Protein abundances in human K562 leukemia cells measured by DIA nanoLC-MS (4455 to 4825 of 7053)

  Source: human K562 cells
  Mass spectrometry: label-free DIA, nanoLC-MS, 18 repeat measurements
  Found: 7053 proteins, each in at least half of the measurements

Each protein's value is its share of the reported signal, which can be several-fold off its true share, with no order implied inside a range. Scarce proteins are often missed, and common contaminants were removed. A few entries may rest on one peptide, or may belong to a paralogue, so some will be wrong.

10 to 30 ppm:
Gene	Description
ABCC1	Multidrug resistance-associated protein 1
ABCC4	ATP-binding cassette sub-family C member 4
ACOT8	Acyl-coenzyme A thioesterase 8
ACTBL2	Beta-actin-like protein 2
AGAP1	Arf-GAP with GTPase, ANK repeat and PH domain-containing protein 1
AGO1	Protein argonaute-1
AIDA	Axin interactor, dorsalization-associated protein
AKAP17A	A-kinase anchor protein 17A
AKR1B1	Aldo-keto reductase family 1 member B1
ALG13	UDP-N-acetylglucosamine transferase subunit ALG13
AMPD3	AMP deaminase 3
ANKRD13A	Ankyrin repeat domain-containing protein 13A
ANKS1A	Ankyrin repeat and SAM domain-containing protein 1A
ANTXR2	Anthrax toxin receptor 2
ANXA4	Annexin A4
ANXA6	Annexin A6
APAF1	Apoptotic protease-activating factor 1
APOBR	Apolipoprotein B receptor
ARHGAP12	Rho GTPase-activating protein 12
ARHGAP19	Rho GTPase-activating protein 19
ARHGEF12	Rho guanine nucleotide exchange factor 12
ASB3	Ankyrin repeat and SOCS box protein 3
ASPH	Aspartyl/asparaginyl beta-hydroxylase
ATG12	Ubiquitin-like protein ATG12
ATG16L1	Autophagy-related protein 16-1
ATG2A	Autophagy-related protein 2 homolog A
ATG4C	Cysteine protease ATG4C
ATL2	Atlastin-2
ATP11B	Phospholipid-transporting ATPase IF
ATP2A3	Sarcoplasmic/endoplasmic reticulum calcium ATPase 3
ATP2B4	Plasma membrane calcium-transporting ATPase 4
ATP6V0A2	V-type proton ATPase 116 kDa subunit a 2
BAK1	Bcl-2 homologous antagonist/killer
BCKDK	Branched-chain alpha-ketoacid dehydrogenase kinase
BCL2L2	Bcl-2-like protein 2
BCORL1	BCL-6 corepressor-like protein 1
BORCS5	BLOC-1-related complex subunit 5
BORCS6	BLOC-1-related complex subunit 6
BRD3	Bromodomain-containing protein 3
BRF1	Transcription factor IIIB 90 kDa subunit
BRMS1	Breast cancer metastasis-suppressor 1
BRPF1	Peregrin
C18orf32	UPF0729 protein C18orf32
C19orf47	Uncharacterized protein C19orf47
CALCOCO2	Calcium-binding and coiled-coil domain-containing protein 2
CAMSAP1	Calmodulin-regulated spectrin-associated protein 1
CASP10	Caspase-10
CBX2	Chromobox protein homolog 2
CCDC117	Coiled-coil domain-containing protein 117
CCDC61	Centrosomal protein CCDC61
CCDC93	Coiled-coil domain-containing protein 93
CCDC97	Coiled-coil domain-containing protein 97
CCNL1	Cyclin-L1
CDC25C	M-phase inducer phosphatase 3
CEP76	Centrosomal protein of 76 kDa
CEP85	Centrosomal protein of 85 kDa
CFAP97	Cilia- and flagella-associated protein 97
CFH	Complement factor H
CHD8	Chromodomain-helicase-DNA-binding protein 8
CHUK	Inhibitor of nuclear factor kappa-B kinase subunit alpha
CIAO3	Cytosolic iron-sulfur assembly component 3
CIC	Protein capicua homolog
CLPTM1	Putative lipid scramblase CLPTM1
CNNM3	Metal transporter CNNM3
CPD	Carboxypeptidase D
CRADD	Death domain-containing protein CRADD
CRTC2	CREB-regulated transcription coactivator 2
CSNK1G3	Casein kinase I isoform gamma-3
CSPP1	Centrosome and spindle pole-associated protein 1
CT47A1	Cancer/testis antigen 47A
CTNNAL1	Alpha-catulin
CTSL	Procathepsin L
CXorf38	Uncharacterized protein CXorf38
CYB5R4	Cytochrome b5 reductase 4
DBT	Lipoamide acyltransferase component of branched-chain alpha-keto acid dehydrogenase complex, mitochondrial
DCAF11	DDB1- and CUL4-associated factor 11
DCAF4	DDB1- and CUL4-associated factor 4
DCP1A	mRNA-decapping enzyme 1A
DDX59	Probable ATP-dependent RNA helicase DDX59
DECR2	Peroxisomal 2,4-dienoyl-CoA reductase [(3E)-enoyl-CoA-producing]
DGUOK	Deoxyguanosine kinase, mitochondrial
DHDDS	Dehydrodolichyl diphosphate synthase complex subunit DHDDS
DHRS7	Dehydrogenase/reductase SDR family member 7
DHX35	Probable ATP-dependent RNA helicase DHX35
DHX40	Probable ATP-dependent RNA helicase DHX40
DLG3	Disks large homolog 3
DLGAP4	Disks large-associated protein 4
DNAJC1	DnaJ homolog subfamily C member 1
DNAJC5	DnaJ homolog subfamily C member 5
DNTTIP1	Deoxynucleotidyltransferase terminal-interacting protein 1
DOT1L	Histone-lysine N-methyltransferase, H3 lysine-79 specific
DROSHA	Ribonuclease 3
DSCC1	Sister chromatid cohesion protein DCC1
DSN1	Kinetochore-associated protein DSN1 homolog
DTWD2	tRNA-uridine aminocarboxypropyltransferase 2
EGLN1	Egl nine homolog 1
EIF4G3	Eukaryotic translation initiation factor 4 gamma 3
EPCAM	Epithelial cell adhesion molecule
EXOC3L2	Exocyst complex component 3-like protein 2
FAM76B	Protein FAM76B
FAM89A	Protein FAM89A
FBXL15	F-box/LRR-repeat protein 15
FBXL20	F-box/LRR-repeat protein 20
FNIP1	Folliculin-interacting protein 1
FPGS	Folylpolyglutamate synthase, mitochondrial
FYTTD1	UAP56-interacting factor
GATC	Glutamyl-tRNA(Gln) amidotransferase subunit C, mitochondrial
GDPD1	Lysophospholipase D GDPD1
GEN1	Flap endonuclease GEN homolog 1
GIGYF1	GRB10-interacting GYF protein 1
GIT2	ARF GTPase-activating protein GIT2
GLUD2	Glutamate dehydrogenase 2, mitochondrial
GNAQ	Guanine nucleotide-binding protein G(q) subunit alpha
GPATCH1	G patch domain-containing protein 1
GPATCH8	G patch domain-containing protein 8
GRAP2	GRB2-related adapter protein 2
GSPT2	Eukaryotic peptide chain release factor GTP-binding subunit ERF3B
GTPBP3	5-taurinomethyluridine-[tRNA] synthase subunit GTPB3, mitochondrial
HAGH	Hydroxyacylglutathione hydrolase, mitochondrial
HDHD3	Haloacid dehalogenase-like hydrolase domain-containing protein 3
HEATR5B	HEAT repeat-containing protein 5B
HEATR6	HEAT repeat-containing protein 6
HEBP1	Heme-binding protein 1
HECTD3	E3 ubiquitin-protein ligase HECTD3
HSPG2	Basement membrane-specific heparan sulfate proteoglycan core protein
HTT	Huntingtin
IFRD1	Interferon-related developmental regulator 1
ING3	Inhibitor of growth protein 3
ING5	Inhibitor of growth protein 5
INTS8	Integrator complex subunit 8
IQSEC1	IQ motif and SEC7 domain-containing protein 1
ISG15	Ubiquitin-like protein ISG15
JADE1	Protein Jade-1
JTB	Protein JTB
KHDC4	KH homology domain-containing protein 4
KIF18A	Kinesin-like protein KIF18A
KIF18B	Kinesin-like protein KIF18B
KIF1B	Kinesin-like protein KIF1B
KLC3	Kinesin light chain 3
KLHDC4	Kelch domain-containing protein 4
KLHL36	Kelch-like protein 36
KLHL7	Kelch-like protein 7
KMT2B	Histone-lysine N-methyltransferase 2B
L3HYPDH	Trans-3-hydroxy-L-proline dehydratase
LARP1B	La-related protein 1B
LEF1	Lymphoid enhancer-binding factor 1
LIAS	Lipoyl synthase, mitochondrial
LIN54	Protein lin-54 homolog
LSM7	U6 snRNA-associated Sm-like protein LSm7
LYRM4	LYR motif-containing protein 4
LYSMD1	LysM and putative peptidoglycan-binding domain-containing protein 1
LYSMD2	LysM and putative peptidoglycan-binding domain-containing protein 2
MAFG	Transcription factor MafG
MAPDA	N6-Methyl-AMP deaminase
MAPKAPK3	MAP kinase-activated protein kinase 3
MCM10	Protein MCM10 homolog
MDP1	Magnesium-dependent phosphatase 1
MED16	Mediator of RNA polymerase II transcription subunit 16
MED21	Mediator of RNA polymerase II transcription subunit 21
MED25	Mediator of RNA polymerase II transcription subunit 25
MED26	Mediator of RNA polymerase II transcription subunit 26
MED27	Mediator of RNA polymerase II transcription subunit 27
METTL9	Protein-L-histidine N-pros-methyltransferase
MGAT4B	Alpha-1,3-mannosyl-glycoprotein 4-beta-N-acetylglucosaminyltransferase B
MIOS	GATOR2 complex protein MIOS
MIS12	Protein MIS12 homolog
MKRN1	E3 ubiquitin-protein ligase makorin-1
MLLT11	Protein AF1q
MLXIP	MLX-interacting protein
MMS22L	Protein MMS22-like
MOB2	MOB kinase activator 2
MOB3B	MOB kinase activator 3B
MPV17L2	Mpv17-like protein 2
MRPL28	Large ribosomal subunit protein bL28m
MRPL35	Large ribosomal subunit protein bL35m
MRPL52	Large ribosomal subunit protein mL52
MRPS14	Small ribosomal subunit protein uS14m
MRTFB	Myocardin-related transcription factor B
MTFR1L	Mitochondrial fission regulator 1-like
MTM1	Myotubularin
MTMR14	Phosphatidylinositol-3,5-bisphosphate 3-phosphatase MTMR14
MTRR	Methionine synthase reductase
MVB12A	Multivesicular body subunit 12A
MYO19	Unconventional myosin-XIX
MYO6	Unconventional myosin-VI
MYSM1	Deubiquitinase MYSM1
MYT1L	Myelin transcription factor 1-like protein
NAA30	N-alpha-acetyltransferase 30
NAA38	N-alpha-acetyltransferase 38, NatC auxiliary subunit
NAGK	N-acetyl-D-glucosamine kinase
NAT1	Arylamine N-acetyltransferase 1
NBEAL2	Neurobeachin-like protein 2
NCKIPSD	NCK-interacting protein with SH3 domain
NCR3LG1	Natural cytotoxicity triggering receptor 3 ligand 1
NDUFAF1	Complex I intermediate-associated protein 30, mitochondrial
NEDD4	E3 ubiquitin-protein ligase NEDD4
NEFH	Neurofilament heavy polypeptide
NFAT5	Nuclear factor of activated T-cells 5
NFATC3	Nuclear factor of activated T-cells, cytoplasmic 3
NFIA	Nuclear factor 1 A-type
NFRKB	Nuclear factor related to kappa-B-binding protein
NIBAN1	Protein Niban 1
NME3	Nucleoside diphosphate kinase 3
NMU	Neuromedin-U
NPRL3	GATOR1 complex protein NPRL3
NSMCE1	Non-structural maintenance of chromosomes element 1 homolog
NT5C3B	7-methylguanosine phosphate-specific 5'-nucleotidase
NTMT1	N-terminal Xaa-Pro-Lys N-methyltransferase 1
NUDT1	Oxidized purine nucleoside triphosphate hydrolase
NUDT12	NAD-capped RNA hydrolase NUDT12
NUSAP1	Nucleolar and spindle-associated protein 1
OBSL1	Obscurin-like protein 1
ODF2	Outer dense fiber protein 2
OSBPL2	Oxysterol-binding protein-related protein 2
OXR1	Oxidation resistance protein 1
PARS2	Probable proline--tRNA ligase, mitochondrial
PAXIP1	PAX-interacting protein 1
PDF	Peptide deformylase, mitochondrial
PDPR	Pyruvate dehydrogenase phosphatase regulatory subunit, mitochondrial
PDSS1	All trans-polyprenyl-diphosphate synthase PDSS1
PI4K2A	Phosphatidylinositol 4-kinase type 2-alpha
PIEZO1	Piezo-type mechanosensitive ion channel component 1
PIGS	GPI-anchor transamidase component PIGS
PIK3CG	Phosphatidylinositol 4,5-bisphosphate 3-kinase catalytic subunit gamma isoform
PIKFYVE	1-phosphatidylinositol 3-phosphate 5-kinase
PKP4	Plakophilin-4
PLEKHG4	Puratrophin-1
PMS2	Mismatch repair endonuclease PMS2
PODN	Podocan
POGLUT3	Protein O-glucosyltransferase 3
POLE3	DNA polymerase epsilon subunit 3
POLG	DNA polymerase subunit gamma-1
POLR3C	DNA-directed RNA polymerase III subunit RPC3
POP5	Ribonuclease P/MRP protein subunit POP5
POT1	Protection of telomeres protein 1
PPCS	Phosphopantothenate--cysteine ligase
PRKCD	Protein kinase C delta type
PRMT9	Protein arginine N-methyltransferase 9
PRPF39	Pre-mRNA-processing factor 39
PRR3	Proline-rich protein 3
PSMC3IP	Homologous-pairing protein 2 homolog
PSRC1	Proline/serine-rich coiled-coil protein 1
PTGR2	Prostaglandin reductase 2
PTK2B	Protein-tyrosine kinase 2-beta
PUS10	tRNA pseudouridine synthase Pus10
PUS3	tRNA pseudouridine(38/39) synthase
PYGL	Glycogen phosphorylase, liver form
R3HCC1	R3H and coiled-coil domain-containing protein 1
RAB24	Ras-related protein Rab-24
RABGEF1	Rab5 GDP/GTP exchange factor
RACGAP1	Rac GTPase-activating protein 1
RAD51AP1	RAD51-associated protein 1
RAD54B	DNA repair and recombination protein RAD54B
RAI14	Ankycorbin
RANBP10	Ran-binding protein 10
RAP1GAP	Rap1 GTPase-activating protein 1
RAPGEF2	Rap guanine nucleotide exchange factor 2
RCN2	Reticulocalbin-2
RFX1	MHC class II regulatory factor RFX1
RHAG	Ammonium transporter Rh type A
RICTOR	Rapamycin-insensitive companion of mTOR
RIPK2	Receptor-interacting serine/threonine-protein kinase 2
RMND1	Required for meiotic nuclear division protein 1 homolog
RNF220	E3 ubiquitin-protein ligase RNF220
ROR2	Tyrosine-protein kinase transmembrane receptor ROR2
RPLP1	Large ribosomal subunit protein P1
RPUSD4	Pseudouridylate synthase RPUSD4, mitochondrial
RRAGB	Ras-related GTP-binding protein B
RXRB	Retinoic acid receptor RXR-beta
SAGE1	Sarcoma antigen 1
SAMD4B	Protein Smaug homolog 2
SAP30	Histone deacetylase complex subunit SAP30
SAPCD2	Suppressor APC domain-containing protein 2
SCAMP4	Secretory carrier-associated membrane protein 4
SETMAR	Histone-lysine N-methyltransferase SETMAR
SGTB	Small glutamine-rich tetratricopeptide repeat-containing protein beta
SH2B1	SH2B adapter protein 1
SHKBP1	SH3KBP1-binding protein 1
SHQ1	Protein SHQ1 homolog
SLC18B1	MFS-type transporter SLC18B1
SLC19A1	Reduced folate transporter
SLC25A25	Mitochondrial adenyl nucleotide antiporter SLC25A25
SLC31A1	High affinity copper uptake protein 1
SLC35E1	Solute carrier family 35 member E1
SLC37A4	Glucose-6-phosphate exchanger SLC37A4
SLC7A5	Large neutral amino acids transporter small subunit 1
SMAD3	Mothers against decapentaplegic homolog 3
SMAD4	Mothers against decapentaplegic homolog 4
SMARCA2	SWI/SNF-related matrix-associated actin-dependent regulator of chromatin subfamily A member 2
SMC5	Structural maintenance of chromosomes protein 5
SMPD4	Sphingomyelin phosphodiesterase 4
SMURF1	E3 ubiquitin-protein ligase SMURF1
SNX11	Sorting nexin-11
SPATS2	Spermatogenesis-associated serine-rich protein 2
SRBD1	S1 RNA-binding domain-containing protein 1
SSX2IP	Afadin- and alpha-actinin-binding protein
STAR	Steroidogenic acute regulatory protein, mitochondrial
STARD3	StAR-related lipid transfer protein 3
STK3	Serine/threonine-protein kinase 3
STRN3	Striatin-3
STX10	Syntaxin-10
STX18	Syntaxin-18
STX5	Syntaxin-5
SUPT7L	STAGA complex 65 subunit gamma
SYK	Tyrosine-protein kinase SYK
SYNGR1	Synaptogyrin-1
TAF4	Transcription initiation factor TFIID subunit 4
TAF5	Transcription initiation factor TFIID subunit 5
TAF6L	TAF6-like RNA polymerase II p300/CBP-associated factor-associated factor 65 kDa subunit 6L
TBC1D22B	TBC1 domain family member 22B
TBC1D4	TBC1 domain family member 4
TEFM	Transcription elongation factor, mitochondrial
TENT4B	Terminal nucleotidyltransferase 4B
TMCO1	Calcium load-activated calcium channel
TMEM177	Transmembrane protein 177
TMEM209	Transmembrane protein 209
TMEM223	Transmembrane protein 223
TMEM230	Transmembrane protein 230
TMEM41A	Transmembrane protein 41A
TMEM43	Transmembrane protein 43
TMEM63A	Mechanosensitive cation channel TMEM63A
TMF1	TATA element modulatory factor
TNFRSF8	Tumor necrosis factor receptor superfamily member 8
TNRC6B	Trinucleotide repeat-containing gene 6B protein
TOM1	Target of Myb1 membrane trafficking protein
TOMM5	Mitochondrial import receptor subunit TOM5 homolog
TOP3A	DNA topoisomerase 3-alpha
TOR3A	Torsin-3A
TPRN	Taperin
TRAPPC13	Trafficking protein particle complex subunit 13
TRIM32	E3 ubiquitin-protein ligase TRIM32
TRIM58	E3 ubiquitin-protein ligase TRIM58
TRMT10A	tRNA methyltransferase 10 homolog A
TRMT11	tRNA (guanine(10)-N(2))-methyltransferase TRMT11
TRMT112	Multifunctional methyltransferase subunit TRM112-like protein
TRUB2	Pseudouridylate synthase TRUB2, mitochondrial
TSPYL1	Testis-specific Y-encoded-like protein 1
TTC21B	Tetratricopeptide repeat protein 21B
TUBGCP3	Gamma-tubulin complex component 3
TUT4	Terminal uridylyltransferase 4
TYW3	tRNA wybutosine-synthesizing protein 3 homolog
UBE2F	NEDD8-conjugating enzyme UBE2F
UBE3D	E3 ubiquitin-protein ligase E3D
UBN2	Ubinuclein-2
UBR1	E3 ubiquitin-protein ligase UBR1
UBXN6	UBX domain-containing protein 6
UCKL1	Uridine-cytidine kinase-like 1
UFSP2	Ufm1-specific protease 2
UIMC1	BRCA1-A complex subunit RAP80
UNC119B	Protein unc-119 homolog B
USP19	Ubiquitin carboxyl-terminal hydrolase 19
USP28	Ubiquitin carboxyl-terminal hydrolase 28
USP32	Ubiquitin carboxyl-terminal hydrolase 32
VAMP3	Vesicle-associated membrane protein 3
VKORC1	Vitamin K epoxide reductase complex subunit 1
VPS41	Vacuolar protein sorting-associated protein 41 homolog
WBP4	WW domain-binding protein 4
WDR91	WD repeat-containing protein 91
XPC	DNA repair protein complementing XP-C cells
YPEL5	Protein yippee-like 5
ZBTB7A	Zinc finger and BTB domain-containing protein 7A
ZC3H7A	Zinc finger CCCH domain-containing protein 7A
ZFC3H1	Zinc finger C3H1 domain-containing protein
ZFYVE16	Zinc finger FYVE domain-containing protein 16
ZMAT5	Zinc finger matrin-type protein 5
ZNF148	Zinc finger protein 148
ZNF581	Zinc finger protein 581
ZNF629	Zinc finger protein 629
ZNF768	Zinc finger protein 768
ZNFX1	NFX1-type zinc finger-containing protein 1
ZNHIT6	Box C/D snoRNA protein 1